## Bos taurus CYB5B (Cytochrome b5 type B)

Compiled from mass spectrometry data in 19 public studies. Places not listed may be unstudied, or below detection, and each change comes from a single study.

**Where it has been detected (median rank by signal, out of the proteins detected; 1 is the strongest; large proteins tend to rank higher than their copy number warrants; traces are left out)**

* milk somatic cells — rank 430 of 1500 (1 study)
* cumulus cells — rank 520 of 2100 (1 study)
* sperm — rank 570 of 1700 (3 studies, 560 to 610)
* granulosa cells — rank 950 of 4100 (1 study)
* testis — rank 1100 of 4400 (1 study)
* corpus luteum — rank 760 of 1700 (1 study)
* 4-6 cell embryo — rank 850 of 1600 (1 study)
* blastocyst — rank 1100 of 2200 (2 studies, 880 to 1300)
* embryo — rank 1000 of 1700 (1 study)
* 8-12 cell embryo — rank 990 of 1600 (1 study)
* anterior pituitary — rank 1600 of 3800 (1 study)
* rumen epithelium — rank 1800 of 3000 (1 study)
* kidney — rank 2400 of 5200 (1 study)
* arcuate nucleus — rank 2700 of 4300 (1 study)

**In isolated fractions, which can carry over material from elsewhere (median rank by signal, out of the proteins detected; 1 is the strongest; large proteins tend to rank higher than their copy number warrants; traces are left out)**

* rod outer segments, membranes — rank 420 of 2900 (1 study)
* heart, mitochondria — rank 570 of 3500 (1 study)
* uterine fluid, extracellular vesicles — rank 460 of 2100 (1 study)

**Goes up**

* primary bovine myoblast lines derived from skeletal muscle and expanded in culture | conventional differentiation medium vs undifferentiated myoblasts in myoblast medium | 1.6x (n=2)